== VMP1 (Vacuole membrane protein 1) in Homo sapiens (entries 1 to 211 of 423) ==

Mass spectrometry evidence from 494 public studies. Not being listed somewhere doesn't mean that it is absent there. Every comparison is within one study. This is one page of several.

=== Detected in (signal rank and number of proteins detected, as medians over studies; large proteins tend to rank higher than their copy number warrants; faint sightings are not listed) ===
* bile duct — no. 400 of 4600 (1 study)
* OV231 cells — no. 1000 of 7200 (1 study)
* HCT-15 cells — no. 980 of 5400 (1 study)
* A549 cells (Homo sapiens with Influenza A virus) — no. 1200 of 7100 (2 studies, 640 to 1700)
* OE33 cells — no. 1000 of 4600 (2 studies, 630 to 1400)
* jejunal enterocytes — no. 1300 of 6200 (1 study)
* hepatic stellate cells — no. 1300 of 6400 (1 study)
* NIH:OVCAR-3 cells — no. 1300 of 4900 (1 study)
* SK-MEL-239 cells — no. 1200 of 4700 (1 study)
* intestinal organoid monolayers (Homo sapiens with microbial community) — no. 1500 of 6300 (1 study)
* LS174T cells — no. 1400 of 6000 (1 study)
* OMM2.3 cells — no. 1100 of 3300 (1 study)
* 451Lu cells — no. 1200 of 4000 (1 study)
* LNCaP cells — no. 1600 of 6300 (4 studies, 1500 to 3000)
* AMO-1 cells — no. 1500 of 5300 (1 study)
* cultured cancer cells — no. 1900 of 8300 (1 study)
* liver sinusoidal endothelial cells — no. 1800 of 6800 (1 study)
* jejunal enteroids — no. 1800 of 6700 (1 study)
* jejunal mucosa — no. 1800 of 6400 (1 study)
* CaOV3 cells — no. 1600 of 5000 (1 study)
* IGROV1 cells — no. 1700 of 5200 (1 study)
* Flp-In T-REx 293 cells — no. 2100 of 8300 (1 study)
* SK-OV-3 cells — no. 1600 of 4900 (1 study)
* T47D cells — no. 1800 of 5900 (3 studies, 1600 to 2600)
* ES-2 cells — no. 1700 of 4800 (1 study)
* OCI-AML3 cells — no. 1400 of 3500 (2 studies, 1100 to 1700)
* OE19 cells — no. 1400 of 3200 (1 study)
* ERα-CALUX cells — no. 1700 of 4700 (1 study)
* H1299 cells — no. 2100 of 7500 (2 studies, 2000 to 2300)
* CuFi-5 cells — no. 1500 of 3700 (1 study)
* Huh7 cells — no. 2100 of 7300 (8 studies, middle half 1800 to 4400)
* MCF-7 cells — no. 1700 of 4600 (18 studies, middle half 1300 to 2400)
* H460 cells — no. 2000 of 6500 (1 study)
* OVSAHO cells — no. 1800 of 5000 (1 study)
* OVCAR-3 cells — no. 2400 of 8700 (2 studies, 1300 to 3500)
* blood outgrowth endothelial cells — no. 2400 of 8300 (1 study)
* glioma stem cells — no. 2400 of 8500 (2 studies)
* THP-1 macrophages — no. 1900 of 5500 (3 studies, 1500 to 2800)
* mesenchymal stem cells — no. 1400 of 2700 (1 study)
* PC-3 cells — no. 2200 of 6900 (7 studies, 960 to 3600)
* skin fibroblasts — no. 2000 of 5700 (3 studies, 1800 to 5600)
* OMM2.5 cells — no. 1500 of 3400 (1 study)
* intestinal epithelial cell monolayers — no. 2000 of 5500 (1 study)
* Panc-1 cells — no. 2300 of 7200 (4 studies, 1800 to 4500)
* RKO cells — no. 2300 of 7300 (2 studies, 2100 to 2500)
* patient-derived tumoroids — no. 2200 of 6600 (1 study)
* SK-MEL-28 cells — no. 1500 of 3100 (1 study)
* glioblastoma primary cells — no. 1500 of 3200 (1 study)
* exocrine pancreas — no. 2200 of 6700 (1 study)
* pancreatic islets — no. 2300 of 6900 (1 study)
* iPSC-derived neurons — no. 2300 of 6900 (3 studies, 2100 to 3500)
* granulosa cells — no. 1800 of 4000 (2 studies, 1700 to 1900)
* limbal epithelial stem cells — no. 1800 of 4100 (1 study)
* HEK293A cells — no. 1900 of 4400 (1 study)
* liver endothelial cells — no. 2600 of 8400 (1 study)
* U2OS cells — no. 2000 of 4800 (10 studies, middle half 1400 to 2800)
* prostate cancer cells — no. 2600 of 8400 (2 studies, 2300 to 3000)
* MNT-1 cells — no. 2200 of 5800 (2 studies, 1600 to 2800)
* adrenal medulla — no. 1400 of 2400 (1 study)
* thoracic aorta — no. 2400 of 6800 (1 study)
* A549-ACE2 cells (Homo sapiens with Severe acute respiratory syndrome-related coronavirus) — no. 2200 of 5700 (1 study)
* microglia — no. 2500 of 7200 (1 study)
* HepG2 cells — no. 2500 of 7200 (15 studies, middle half 2300 to 3400)
* QH cells — no. 1800 of 3500 (1 study)
* cholangiocytes — no. 2700 of 7500 (1 study)
* valve interstitial cells — no. 2700 of 7600 (1 study)
* HT-29 cells — no. 2800 of 8300 (4 studies, 520 to 4300)
* H441 cells — no. 2700 of 7700 (2 studies, 2500 to 3000)
* monocytes — no. 1700 of 2800 (1 study)
* cardiac endothelial cells — no. 2900 of 8400 (1 study)
* Calu-3 cells (Homo sapiens with Severe acute respiratory syndrome coronavirus 2) — no. 2400 of 5800 (2 studies, 2300 to 2500)
* OV81.2 cells — no. 2700 of 7200 (1 study)
* BT12 cells — no. 1500 of 2400 (1 study)
* fibroblasts — no. 2800 of 7600 (1 study)
* brain endothelial cells — no. 2900 of 8500 (1 study)
* astrocytes — no. 2400 of 5600 (1 study)
* lung endothelial cells — no. 2900 of 8500 (1 study)
* THP-1 cells (Homo sapiens with Mycobacterium marinum) — no. 1800 of 3100 (1 study)
* KURAMOCHI cells — no. 2300 of 5100 (1 study)
* peripheral blood AML blasts — no. 2400 of 5500 (1 study)
* aortic endothelial cells — no. 3000 of 8600 (1 study)
* MDA-MB-231 cells — no. 2400 of 5700 (13 studies, middle half 2000 to 2600)
* SH-SY5Y cells — no. 2900 of 8000 (6 studies, 1500 to 6300)
* kidney endothelial cells — no. 3000 of 8500 (1 study)
* umbilical vein endothelial cells — no. 2400 of 5600 (2 studies, 2300 to 2600)
* hepatocyte spheroids — no. 1800 of 3100 (2 studies, 1600 to 2000)
* DLD-1 cells — no. 2700 of 6800 (4 studies, 2300 to 4300)
* podocytes — no. 1800 of 2900 (1 study)
* astrocytes (Homo sapiens with Human immunodeficiency virus 1 with Severe acute respiratory syndrome coronavirus 2) — no. 2500 of 5600 (1 study)
* induced hepatocytes — no. 2500 of 5900 (1 study)
* AC16 cells — no. 2700 of 6500 (2 studies, 2600 to 2700)
* GAMG cells — no. 2800 of 7400 (1 study)
* LN-18 cells — no. 1600 of 2300 (1 study)
* WM-266-4 cells — no. 1600 of 2500 (1 study)
* UPMM3 cells — no. 1900 of 3200 (1 study)
* blood neutrophils — no. 2000 of 3500 (4 studies, 500 to 2800)
* MM.1S cells — no. 2600 of 6100 (2 studies, 1700 to 3500)
* DU145 cells — no. 2600 of 6200 (2 studies, 1600 to 3600)
* placenta barrier model — no. 2800 of 7000 (1 study)
* SW480 cells — no. 3100 of 8200 (4 studies, 2600 to 3700)
* A549 cells — no. 2700 of 6500 (17 studies, middle half 1800 to 3400)
* HAP1 cells — no. 2800 of 7000 (5 studies, 1900 to 4100)
* glioblastoma stem cells — no. 1800 of 2900 (2 studies, 1400 to 2300)
* monocytes (Homo sapiens with Zika virus) — no. 1800 of 2800 (1 study)
* astrocytes (Homo sapiens with Severe acute respiratory syndrome coronavirus 2) — no. 2600 of 5600 (1 study)
* enteroids — no. 2700 of 6300 (1 study)
* 3D bone model — no. 2000 of 3300 (1 study)
* PSN1 cells — no. 3300 of 8900 (1 study)
* RCC4 cells — no. 2800 of 6300 (1 study)
* stem cell-derived islets — no. 2400 of 4700 (1 study)
* OPM-2 cells — no. 3200 of 8100 (1 study)
* intracellular in epithelial cells (Pseudomonas aeruginosa with Homo sapiens) — no. 2300 of 4200 (1 study)
* bone marrow mesenchymal progenitor cells — no. 2100 of 3500 (1 study)
* KGN cells — no. 2300 of 4100 (3 studies, 1800 to 2700)
* HCT116 cells — no. 2700 of 5800 (19 studies, middle half 1600 to 3200)
* MelJuSo cells — no. 2900 of 6700 (1 study)
* LP-1 cells — no. 3200 of 8100 (1 study)
* neutrophils — no. 2600 of 5000 (1 study)
* SU.86.86 cells — no. 3200 of 7900 (1 study)
* SaOS-2 cells — no. 3000 of 7000 (1 study)
* A549 cells (Homo sapiens with Severe acute respiratory syndrome coronavirus 2) — no. 2600 of 5200 (2 studies, 1500 to 3700)
* SK-MEL-2 cells — no. 3000 of 6600 (1 study)
* cardiac fibroblasts — no. 2300 of 3900 (1 study)
* myotubes — no. 2500 of 4800 (1 study)
* bladder cancer cell lines — no. 2600 of 4900 (1 study)
* skin — no. 2700 of 5400 (1 study)
* U-87 MG cells — no. 3200 of 7400 (3 studies, 820 to 4700)
* monocyte-derived macrophages — no. 2800 of 5800 (5 studies, 1400 to 3700)
* HEK293T cells — no. 2900 of 6100 (18 studies, middle half 2600 to 3400)
* HMEC-1 cells — no. 2200 of 3300 (1 study)
* myocardium — no. 2900 of 6000 (1 study)
* AML cells — no. 3000 of 6300 (2 studies, 2400 to 3500)
* CD4+ CAR-T cells — no. 2700 of 5100 (1 study)
* OVCAR-8 cells — no. 3000 of 6300 (2 studies, 2500 to 3500)
* U251 cells — no. 3100 of 6600 (2 studies, 2100 to 4000)
* A375 cells — no. 3400 of 8000 (5 studies, 1800 to 4900)
* hepatocytes — no. 2600 of 4800 (4 studies, 1400 to 3000)
* T-REx-293 cells — no. 3200 of 7100 (2 studies, 3000 to 3400)
* MIA PaCa-2 cells — no. 2700 of 5200 (5 studies, 2100 to 3000)
* 22Rv1 cells — no. 3000 of 6300 (2 studies, 2400 to 3600)
* HEK293 cells — no. 3200 of 6900 (25 studies, middle half 2300 to 4300)
* hepatocyte-like cells — no. 2200 of 3300 (1 study)
* SW620 cells — no. 3400 of 7900 (1 study)
* BT-549 cells — no. 3200 of 7000 (1 study)
* NCI-H2030 cells — no. 3100 of 6500 (2 studies, 1300 to 4800)
* BEAS-2B cells — no. 2800 of 5200 (2 studies, 760 to 4800)
* lung tumor — no. 3100 of 6600 (2 studies, 2700 to 3500)
* dermal lymphatic endothelial cells — no. 2600 of 4600 (1 study)
* melanoma cells — no. 3300 of 7400 (1 study)
* peripheral blood leukemia cells — no. 2900 of 5600 (3 studies, 2400 to 2900)
* iPSC-derived microglia — no. 2700 of 5000 (2 studies, 1700 to 3800)
* iPSC-derived cardiomyocytes — no. 3100 of 6400 (4 studies, 2200 to 3600)
* AsPC-1 cells — no. 2500 of 4000 (1 study)
* glioblastoma cells — no. 2400 of 3600 (1 study)
* cerebral organoids — no. 3200 of 6500 (2 studies, 2900 to 3400)
* RD cells — no. 3400 of 7700 (2 studies, 2600 to 4300)
* HUVEC — no. 3700 of 8900 (2 studies, 3300 to 4100)
* LPS141 cells — no. 3200 of 6600 (1 study)
* LX-2 cells — no. 3400 of 7300 (2 studies, 3300 to 3400)
* QBI-293 cells — no. 3300 of 7000 (1 study)
* PEO1 cells — no. 3100 of 6300 (1 study)
* MEG-01 cells — no. 3400 of 7300 (2 studies, 2300 to 4500)
* articular chondrocytes — no. 3400 of 7200 (1 study)
* keratinocytes — no. 2500 of 3900 (2 studies, 2400 to 2600)
* BT-20 cells — no. 2500 of 4000 (1 study)
* HaCaT cells — no. 3800 of 9000 (2 studies)
* T cells — no. 2800 of 4800 (2 studies, 2400 to 3200)
* hepatic progenitor cells — no. 2300 of 3400 (1 study)
* endothelial colony forming cells — no. 3700 of 8300 (1 study)
* iPSC-derived cortical neurons — no. 2800 of 4600 (1 study)
* pancreatic cancer cell lines — no. 2400 of 3500 (1 study)
* pluripotent stem cells — no. 3100 of 5600 (1 study)
* THP-1 cells — no. 3300 of 6500 (2 studies, 3100 to 3500)
* TT cells — no. 3700 of 8100 (1 study)
* urothelial tumor cells — no. 2500 of 3700 (1 study)
* EGI-1 cells — no. 3100 of 5800 (1 study)
* A2780 cells — no. 3300 of 6300 (2 studies, 2400 to 4200)
* urothelial tumoroids — no. 2500 of 3800 (1 study)
* MCF10A cells — no. 3500 of 7300 (4 studies, 2400 to 4400)
* HT-1080 cells — no. 3700 of 8200 (3 studies, 1800 to 4000)
* AML blasts — no. 2900 of 5000 (1 study)
* MV4-11 cells — no. 3300 of 6300 (6 studies, 2100 to 5000)
* Jurkat cells — no. 3600 of 7500 (5 studies, 3500 to 4100)
* SKOV3-IP1 cells — no. 3300 of 6300 (1 study)
* RH36 cells — no. 2700 of 4300 (1 study)
* SW1463 cells — no. 3900 of 8600 (1 study)
* high-grade glioma — no. 2800 of 4600 (1 study)
* HFF-1 cells — no. 3500 of 7200 (2 studies, 3100 to 4000)
* intermediate monocytes — no. 2700 of 4100 (1 study)
* pericytes — no. 3400 of 6500 (1 study)
* colorectal tumor — no. 4200 of 10000 (1 study)
* MEL202 R625G-DEG cells — no. 3700 of 7900 (1 study)
* A549 cells (Homo sapiens with Human adenovirus C serotype 5) — no. 3200 of 5600 (1 study)
* liver — no. 3100 of 5200 (6 studies, 460 to 3900)
* neural stem cells — no. 3900 of 8400 (2 studies, 3400 to 4400)
* Calu-3 cells — no. 3700 of 7400 (2 studies, 2300 to 5000)
* CD8+ CAR-T cells — no. 3400 of 6400 (1 study)
* A549 cells (Homo sapiens with Influenza B virus) — no. 3100 of 5300 (1 study)
* CD4+ T cells — no. 3800 of 7700 (2 studies, 3700 to 3900)
* SUM159PT cells — no. 3200 of 5500 (1 study)
* HSMM-C3 cells — no. 2800 of 4100 (1 study)
* JHOC-5 cells — no. 3600 of 6900 (2 studies, 1900 to 5300)
* GSC456 glioblastoma stem cells — no. 3600 of 7000 (1 study)
* EBC-1 cells — no. 3700 of 7100 (1 study)
* Caco-2 cells — no. 2900 of 4500 (3 studies, 2600 to 3200)
* N/TERT-1 keratinocytes — no. 3600 of 6900 (1 study)
* A549-ACE2 cells (Homo sapiens with Severe acute respiratory syndrome coronavirus 2) — no. 3300 of 5700 (3 studies, 2400 to 3500)
* HFF-1 cells (Homo sapiens with Human betaherpesvirus 5) — no. 3100 of 5100 (1 study)
* colon goblet cells — no. 3600 of 6800 (1 study)
* double-positive cells — no. 3300 of 5800 (1 study)
* LS1034 cells — no. 3900 of 7900 (1 study)